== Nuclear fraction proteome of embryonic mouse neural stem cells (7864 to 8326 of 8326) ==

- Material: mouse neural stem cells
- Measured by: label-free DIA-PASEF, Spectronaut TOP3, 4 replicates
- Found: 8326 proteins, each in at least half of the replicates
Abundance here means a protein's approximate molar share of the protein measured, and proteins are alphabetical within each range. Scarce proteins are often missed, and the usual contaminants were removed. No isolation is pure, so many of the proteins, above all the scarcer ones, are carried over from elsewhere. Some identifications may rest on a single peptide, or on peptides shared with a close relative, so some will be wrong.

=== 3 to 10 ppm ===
- Aplp1: annotated in: cell membrane and cytoplasm
- Axin2: annotated in: cytoplasm
- Bex1: annotated in: nucleus and cytoplasm
- Bola1: annotated in: mitochondrion
- Btbd8: annotated in: cell projection and axon
- Cd38: annotated in: membrane
- Cdc37l1: annotated in: cytoplasm
- Def8
- Dph6
- Dph7
- Epb41l4a: annotated in: cytoplasm and cytoskeleton
- Eya4: annotated in: cytoplasm and nucleus
- Fam114a1: annotated in: cytoplasm
- Fndc3c1: annotated in: membrane
- Gab2: annotated in: cytoplasm and cell membrane
- Galm: annotated in: cytoplasm
- Galns: annotated in: lysosome
- Grn: annotated in: secreted and lysosome
- Hapstr1: annotated in: nucleus and cytoplasm
- Hdac8: annotated in: nucleus and chromosome
- Idua: annotated in: lysosome
- Ifi204: annotated in: nucleus and nucleolus
- Inf2: annotated in: cytoplasm and perinuclear region
- Itpkc: annotated in: nucleus and cytoplasm
- Katnbl1: annotated in: nucleus and cytoplasm
- Katnip: annotated in: cytoplasm and cytoskeleton
- Klhdc3: annotated in: cytoplasm
- Lrsam1: annotated in: cytoplasm
- Mapk11: annotated in: cytoplasm and nucleus
- Mea1
- Mindy2
- Ndrg1: annotated in: cytoplasm and cytosol
- Ndufv3: annotated in: mitochondrion
- Osbpl6: annotated in: nucleus and cytoplasm
- Pde10a: annotated in: cytoplasm and cytosol
- Pdpn: annotated in: membrane and cell projection
- Pgpep1: annotated in: cytoplasm
- Pkd1l2: annotated in: membrane
- Pkn3: annotated in: nucleus and cytoplasm
- Plat: annotated in: secreted and extracellular space
- Pomp: annotated in: cytoplasm and cytosol
- Prkag2
- Q99KU6 Bombesin receptor-activated protein C6orf89 homolog: annotated in: Golgi and cytoplasm
- Rps6ka5: annotated in: nucleus
- Sbno2
- Slc17a6: annotated in: cytoplasmic vesicle and secretory vesicle
- Slc26a6: annotated in: cell membrane and apical cell membrane
- Slc27a6: annotated in: cell membrane and sarcolemma
- Stat4: annotated in: cytoplasm and nucleus
- Stk11ip: annotated in: cytoplasm
- Tatdn1: annotated in: nucleus
- Tek: annotated in: cell membrane and cell junction
- Tfpi: annotated in: secreted
- Tgfb1i1: annotated in: cell junction and focal adhesion
- Tlr13: annotated in: endosome membrane
- Tmem87b: annotated in: Golgi
- Tns3: annotated in: cell junction and focal adhesion
- Vat1l
- Znf330: annotated in: nucleus and nucleolus

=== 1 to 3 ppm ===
- Abat: annotated in: mitochondrion
- Accs
- Adat2
- Adat3
- Adra2a: annotated in: cell membrane
- Ag2: annotated in: cytoplasm
- Agtpbp1: annotated in: cytoplasm and cytosol
- Ak6: annotated in: cytoplasm and nucleus
- Ankle1: annotated in: cytoplasm and nucleus
- Ankrd27: annotated in: early endosome and late endosome
- Ankrd44
- Ankrd49: annotated in: nucleus
- Anxa4: annotated in: zymogen granule membrane
- Ap1g2: annotated in: Golgi and cytoplasmic vesicle membrane
- Ap4b1: annotated in: Golgi
- Ap4e1: annotated in: Golgi
- Ap4m1: annotated in: Golgi and early endosome
- Apbb2: annotated in: endoplasmic reticulum and Golgi
- Aplnr: annotated in: cell membrane
- Arap1: annotated in: cytoplasm and Golgi
- Arhgap29
- Arhgef10
- Arhgef5: annotated in: nucleus and cytoplasm
- Armc7
- Asb4: annotated in: cytoplasm
- Aspm: annotated in: cytoplasm and cytoskeleton
- Aste1
- Astn2: annotated in: membrane and perikaryon
- Atcay: annotated in: cell projection and axon
- Ate1: annotated in: nucleus and cytoplasm
- Atg2a: annotated in: preautophagosomal structure membrane and lipid droplet
- Atg4d: annotated in: cytoplasm and mitochondrion
- Atp11a: annotated in: cell membrane and early endosome
- Atp13a2: annotated in: lysosome and late endosome membrane
- Bad: annotated in: mitochondrion and cytoplasm
- Bloc1s5
- Braf: annotated in: nucleus and cytoplasm
- C1qc: annotated in: secreted and cell surface
- Cables1: annotated in: nucleus and cytoplasm
- Cabp1
- Camk2b: annotated in: cytoplasm and cytoskeleton
- Cbarp: annotated in: cytoplasmic vesicle and secretory vesicle
- Cbr3: annotated in: cytoplasm
- Ccdc136: annotated in: cytoplasmic vesicle and secretory vesicle
- Ccdc14: annotated in: cytoplasm and cytoskeleton
- Ccdc18: annotated in: cytoplasm and cytoskeleton
- Ccdc63
- Ccser1
- Cd40: annotated in: cell membrane and secreted
- Cdc42ep3: annotated in: endomembrane system and cytoplasm
- Cdr2
- Cep57l1: annotated in: cytoplasm and cytoskeleton
- Cep70: annotated in: cytoplasm and cytoskeleton
- Cep72: annotated in: cytoplasm and cytoskeleton
- Cep95: annotated in: cytoplasm and cytoskeleton
- Cercam: annotated in: endoplasmic reticulum
- Cfap418: annotated in: cytoplasm and photoreceptor inner segment
- Chm: annotated in: cytoplasm and cytosol
- Chst3: annotated in: Golgi
- Cinp: annotated in: nucleus
- Clcn7: annotated in: lysosome
- Cldn11: annotated in: cell junction and tight junction
- Clmp: annotated in: cell junction and tight junction
- Clock: annotated in: nucleus and cytoplasm
- Clu: annotated in: secreted and nucleus
- Cmtr2: annotated in: nucleus and cytoplasm
- Cntnap4: annotated in: presynaptic cell membrane
- Cops9: annotated in: nucleus and cytoplasm
- Coro2a
- Cpeb4: annotated in: cytoplasm and cell projection
- Cpq: annotated in: endoplasmic reticulum and Golgi
- Cpt1c: annotated in: synapse and cell projection
- Crtc1: annotated in: cytoplasm and nucleus
- Crtc2: annotated in: cytoplasm and nucleus
- Cxxc4: annotated in: cytoplasm
- Dcaf10
- Dcaf11
- Dcbld1: annotated in: membrane
- Dclre1b: annotated in: chromosome and telomere
- Dcxr: annotated in: membrane and apical cell membrane
- Ddhd1: annotated in: cytoplasm
- Dennd4b: annotated in: Golgi
- Dhps
- Dlg2: annotated in: cell membrane and postsynaptic density
- Dlk1: annotated in: membrane and cytoplasm
- Dnajb9: annotated in: endoplasmic reticulum
- Dnajc24: annotated in: cytoplasm and cytoskeleton
- Dnajc6: annotated in: cytoplasmic vesicle and clathrin-coated vesicle
- Dnase2: annotated in: lysosome
- Dohh
- Dpp8: annotated in: cytoplasm
- Dtx3l: annotated in: cytoplasm and nucleus
- Dus2: annotated in: cytoplasm and endoplasmic reticulum
- Dyrk1b: annotated in: nucleus and nucleolus
- E2f2: annotated in: nucleus
- Ebf1: annotated in: nucleus
- Eef1akmt1: annotated in: cytoplasm
- Efs
- Entpd7: annotated in: cytoplasmic vesicle membrane
- Ephb3: annotated in: cell membrane and cell projection
- F13a1: annotated in: cytoplasm and secreted
- Faap20: annotated in: nucleus and chromosome
- Fam107b
- Fam181b
- Fam185a
- Fam20c: annotated in: Golgi and secreted
- Fbn1: annotated in: secreted and extracellular space
- Fbn2: annotated in: secreted and extracellular space
- Fbxl16
- Fbxw7: annotated in: nucleus and nucleoplasm
- Fcho1: annotated in: membrane and clathrin-coated pit
- Foxl2: annotated in: nucleus
- Foxo1: annotated in: cytoplasm and nucleus
- Foxred2: annotated in: endoplasmic reticulum
- Fpgs: annotated in: mitochondrion and cytoplasm
- Furin: annotated in: Golgi and cell membrane
- Fuz: annotated in: cytoplasm and cytoskeleton
- Gabra3: annotated in: postsynaptic cell membrane and cell membrane
- Gas2: annotated in: cytoplasm and cytoskeleton
- Gas2l1: annotated in: cytoplasm and cytoskeleton
- Gfpt2
- Ghdc: annotated in: endoplasmic reticulum and nucleus
- Gk: annotated in: mitochondrion and nucleus
- Gpatch2l
- Gpcpd1: annotated in: cytoplasm and cytosol
- Gria3: annotated in: cell membrane and postsynaptic cell membrane
- Gsdme: annotated in: cell membrane and cytoplasm
- Gstm7: annotated in: cytoplasm
- Gtdc1: annotated in: cytoplasm and nucleus
- Hace1: annotated in: Golgi and cytoplasm
- Hacl1: annotated in: peroxisome
- Hdac10: annotated in: cytoplasm and nucleus
- Hdac5: annotated in: nucleus and cytoplasm
- Hebp1: annotated in: cytoplasm
- Hecw1: annotated in: cytoplasm
- Helq: annotated in: nucleus and chromosome
- Hemk2: annotated in: nucleus
- Hexim2: annotated in: nucleus
- Hus1: annotated in: nucleus and cytoplasm
- Ifngr1: annotated in: cell membrane
- Igfbp4: annotated in: secreted
- Inhca: annotated in: secreted
- Irs2: annotated in: cytoplasm and cytosol
- Islr: annotated in: secreted
- Itpripl1: annotated in: cell membrane
- Jmjd7: annotated in: nucleus and cytoplasm
- Jrk: annotated in: nucleus
- Kbtbd4
- Kiaa0753: annotated in: cytoplasm and cytoskeleton
- Kics2: annotated in: lysosome
- Kif26b: annotated in: cytoplasm and cytoskeleton
- Klhl29
- Kxd1: annotated in: lysosome
- Leprotl1: annotated in: membrane
- Lipg: annotated in: secreted
- Lmcd1: annotated in: cytoplasm and nucleus
- Lmln: annotated in: cytoplasm and lipid droplet
- Lmtk3: annotated in: membrane and cell projection
- Loxl2: annotated in: secreted and extracellular space
- Lrig2: annotated in: cell membrane and cytoplasm
- Lrrc14: annotated in: cytoplasm
- Map3k20: annotated in: cytoplasm and nucleus
- Mast2: annotated in: membrane and cytoplasm
- Mast3: annotated in: cytoplasm
- Mblac2: annotated in: endoplasmic reticulum and cell membrane
- Mdm4: annotated in: nucleus
- Mettl25
- Mettl4: annotated in: nucleus
- Mitd1: annotated in: late endosome membrane and midbody
- Mkrn3: annotated in: nucleus
- Mpv17l2: annotated in: membrane and mitochondrion
- Mthfs: annotated in: cytoplasm
- Mtm1: annotated in: cytoplasm and cell membrane
- Mtrr: annotated in: cytoplasm
- N4bp3: annotated in: cytoplasmic vesicle and cell projection
- Naa80: annotated in: cytoplasm and cytosol
- Natd1
- Neurog1: annotated in: nucleus
- Nhej1: annotated in: nucleus and chromosome
- Notch4: annotated in: cell membrane and nucleus
- Npl: annotated in: cytoplasm
- Nprl2: annotated in: lysosome
- Nr4a2: annotated in: cytoplasm and nucleus
- Nrif1: annotated in: cytoplasm and nucleus
- Nrif2: annotated in: cytoplasm and nucleus
- Ntn1: annotated in: secreted and cytoplasm
- Ocln: annotated in: cell membrane and cell junction
- Osgepl1: annotated in: mitochondrion
- P33monox: annotated in: cytoplasm
- Paip2b
- Palmd: annotated in: cytoplasm and cell projection
- Pank4: annotated in: cytoplasm
- Pcbd2
- Pcdh8: annotated in: cell membrane and cell projection
- Pctp: annotated in: cytoplasm
- Pcyt1b: annotated in: endoplasmic reticulum and cytoplasm
- Peg10: annotated in: extracellular vesicle membrane and cytoplasm
- Phka1: annotated in: cell membrane
- Phka2: annotated in: cell membrane
- Pik3ip1: annotated in: cell membrane
- Pipox: annotated in: peroxisome
- Pitpnm1: annotated in: cytoplasm and Golgi
- Plcxd3: annotated in: cytoplasm
- Pld1: annotated in: cytoplasm and perinuclear region
- Plekha1: annotated in: cytoplasm and cell membrane
- Plin2: annotated in: membrane and lipid droplet
- Plpp2: annotated in: membrane and cell membrane
- Plxdc2: annotated in: membrane
- Poll: annotated in: nucleus
- Ppp1r37
- Pprc1: annotated in: nucleus
- Prex2
- Prkce: annotated in: cytoplasm and cytoskeleton
- Prorsd1
- Prr15
- Pxmp2: annotated in: peroxisome
- Pygl: annotated in: cytoplasm and cytosol
- Q3TEI4 Uncharacterized protein C15orf39 homolog
- Q91V76 Ester hydrolase C11orf54 homolog: annotated in: nucleus and cytoplasm
- Rab27b: annotated in: membrane and late endosome
- Rac2: annotated in: cytoplasm and membrane
- Rbck1
- Renbp
- Rflnb: annotated in: cytoplasm and cytoskeleton
- Rftn2: annotated in: cell membrane
- Rgs10: annotated in: cytoplasm and cytosol
- Rhou: annotated in: cell membrane and Golgi
- Ric3: annotated in: endoplasmic reticulum
- Rigi: annotated in: cytoplasm and cell projection
- Rlig1
- Rnf10: annotated in: cytoplasm and nucleus
- Rnf13: annotated in: endoplasmic reticulum and late endosome membrane
- Rnf181
- Rnf34: annotated in: cell membrane and endomembrane system
- Rragb: annotated in: cytoplasm and lysosome
- Rspo1: annotated in: secreted and nucleus
- Rspo3: annotated in: secreted
- Rtl6
- Rtn4r: annotated in: cell membrane and membrane raft
- Samd10
- Scn3b: annotated in: cell membrane
- Scube2: annotated in: secreted and cell surface
- Scyl3: annotated in: cytoplasm and Golgi
- Selenom: annotated in: cytoplasm and perinuclear region
- Sema4g: annotated in: cell membrane
- Setd7: annotated in: nucleus and chromosome
- Sh3bgrl3: annotated in: cytoplasm and cytosol
- Sh3gl2: annotated in: cytoplasm and membrane
- Sh3rf3
- Shank2: annotated in: apical cell membrane and cytoplasm
- Slc12a4: annotated in: cell membrane
- Slc25a30: annotated in: mitochondrion
- Slc25a38: annotated in: mitochondrion
- Slc35c2: annotated in: Golgi and endoplasmic reticulum
- Slc35f2: annotated in: membrane
- Smim1: annotated in: cell membrane
- Smim11: annotated in: membrane
- Smpdl3a: annotated in: secreted
- Smyd5: annotated in: cytoplasm
- Snx15: annotated in: cytoplasm and membrane
- Snx21: annotated in: cytoplasmic vesicle membrane and early endosome membrane
- Snx7: annotated in: early endosome membrane
- Spats2l: annotated in: cytoplasm and nucleus
- Sprtn: annotated in: nucleus and chromosome
- St6gal2: annotated in: Golgi
- St6galnac3: annotated in: Golgi
- Stambp: annotated in: nucleus and membrane
- Star: annotated in: mitochondrion
- Stard3: annotated in: late endosome membrane
- Stat2: annotated in: cytoplasm and nucleus
- Stbd1: annotated in: preautophagosomal structure membrane and endoplasmic reticulum
- Sting1: annotated in: endoplasmic reticulum and cytoplasm
- Stk38l: annotated in: cytoplasm and cytoskeleton
- Ston1: annotated in: cytoplasm and membrane
- Sv2b: annotated in: cytoplasmic vesicle and secretory vesicle
- Syngap1: annotated in: membrane and synapse
- Tab3
- Tbc1d8b: annotated in: cytoplasm and cytosol
- Tcn2: annotated in: secreted
- Tdrd7: annotated in: cytoplasm
- Tedc2: annotated in: cell projection and cilium
- Thtpa: annotated in: cytoplasm
- Tie1: annotated in: cell membrane
- Tigd3: annotated in: nucleus
- Tmc3: annotated in: membrane
- Tmcc2: annotated in: endoplasmic reticulum
- Tmem151b: annotated in: membrane
- Tnc: annotated in: secreted and extracellular space
- Tnip1: annotated in: cytoplasm and nucleus
- Tnr: annotated in: secreted and extracellular space
- Tpd52l1
- Tppp3: annotated in: cytoplasm and cytoskeleton
- Tprn: annotated in: cell projection and stereocilium
- Tradd: annotated in: nucleus and cytoplasm
- Tspan5: annotated in: cell membrane
- Ttc39b
- Ttl
- Tube1: annotated in: cytoplasm and cytoskeleton
- Txlnb
- Txnl4b: annotated in: nucleus
- Ube2l6
- Unc50: annotated in: nucleus and Golgi
- Usp21: annotated in: cytoplasm and nucleus
- Uvrag: annotated in: late endosome and lysosome
- Veph1: annotated in: cell membrane
- Vldlr: annotated in: membrane and clathrin-coated pit
- Wdr25
- Wdr73: annotated in: cytoplasm and cytoskeleton
- Wipi1: annotated in: Golgi and endosome
- Wrn: annotated in: nucleus and nucleolus
- Wscd1: annotated in: Golgi
- Xkr7: annotated in: cell membrane
- Xrcc3: annotated in: nucleus and cytoplasm
- Zbtb24: annotated in: nucleus
- Zcchc14
- Zfand5: annotated in: cytoplasm
- Zfp36l2: annotated in: nucleus and cytoplasm
- Zmynd19: annotated in: cytoplasm and cell membrane
- Znf436: annotated in: nucleus
- Znf728
- Znrf2: annotated in: endosome membrane and lysosome
- Zup1: annotated in: cytoplasm and nucleus

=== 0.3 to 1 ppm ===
- Abhd14a: annotated in: cytoplasm and membrane
- Anks6: annotated in: cell projection and cilium
- Arhgap23
- Armt1
- Atg101: annotated in: cytoplasm and preautophagosomal structure
- Atg13: annotated in: cytoplasm and cytosol
- Atp6v1e2
- Azi2: annotated in: cytoplasm
- Bcl10: annotated in: cytoplasm and membrane raft
- Btg2
- Cbln1: annotated in: secreted and postsynaptic cell membrane
- Cdadc1: annotated in: cytoplasm and nucleus
- Cfap20dc
- Chchd5: annotated in: mitochondrion
- Chfr: annotated in: nucleus and pml body
- Cyld: annotated in: cytoplasm and perinuclear region
- D3Ertd751e
- Dach2: annotated in: nucleus
- Dalrd3
- Dock2: annotated in: endomembrane system and cytoplasm
- Dse: annotated in: endoplasmic reticulum and Golgi
- Dus1l: annotated in: cytoplasm and nucleus
- Ehbp1l1: annotated in: endosome and recycling endosome
- Elapor2: annotated in: cell membrane
- Elovl6: annotated in: endoplasmic reticulum
- Emcn: annotated in: membrane
- Fbln2: annotated in: secreted and extracellular space
- Frat2
- Gas2l3: annotated in: cytoplasm and cytoskeleton
- Itgb5: annotated in: cell membrane
- Jmjd4: annotated in: cytoplasm
- Kctd6: annotated in: cytoplasm and myofibril
- Kdm8: annotated in: nucleus and chromosome
- Kif5a: annotated in: cytoplasm and perinuclear region
- Lfng: annotated in: Golgi
- Map3k3
- Marchf7: annotated in: cytoplasm
- Ngfr: annotated in: cell membrane and cytoplasm
- Nin: annotated in: cytoplasm and cytoskeleton
- Noxa1: annotated in: cytoplasm and cell membrane
- Nudt1: annotated in: cytoplasm and nucleus
- Osbpl10: annotated in: cytoplasm and cytoskeleton
- Parm1: annotated in: cell membrane and Golgi
- Pde1c: annotated in: lysosome
- Pggt1b
- Phactr1: annotated in: cytoplasm and synapse
- Prtg: annotated in: membrane
- Ptprq: annotated in: cell projection and stereocilium
- Rab11fip4: annotated in: recycling endosome membrane and cleavage furrow
- Rab32: annotated in: mitochondrion and cytoplasmic vesicle
- Rad51d: annotated in: nucleus and chromosome
- Rpain: annotated in: nucleus
- Rtkn
- Rtl5
- Senp8
- Serpinb2: annotated in: cytoplasm and secreted
- Slc25a14: annotated in: mitochondrion
- Slc35e2a: annotated in: membrane
- Smim14: annotated in: endoplasmic reticulum
- Smim19: annotated in: membrane
- Sparcl1: annotated in: secreted and extracellular space
- Stxbp5: annotated in: cytoplasm and cell membrane
- Sulf2: annotated in: endoplasmic reticulum and Golgi
- Tceal8: annotated in: nucleus
- Tex13c1
- Tmsb4x: annotated in: cytoplasm and cytoskeleton
- Tns2: annotated in: cell junction and focal adhesion
- Trmo
- Ube2b: annotated in: cell membrane and nucleus
- Unkl: annotated in: cytoplasm and nucleus
- Urgcp: annotated in: cytoplasm and nucleus
- Vwde: annotated in: secreted
- Wtip: annotated in: cell junction and focal adhesion
- Zfand2b: annotated in: endoplasmic reticulum
- Zfp120: annotated in: nucleus

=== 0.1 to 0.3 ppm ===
- Aldh1a2: annotated in: cytoplasm
- Dennd1b: annotated in: cytoplasm and cytosol
- Nanos1: annotated in: cytoplasm and perinuclear region
- Optn: annotated in: cytoplasm and perinuclear region
- Rusc2: annotated in: cytoplasm and cytosol
- Sgsm1: annotated in: Golgi and cytoplasm
- Wdsub1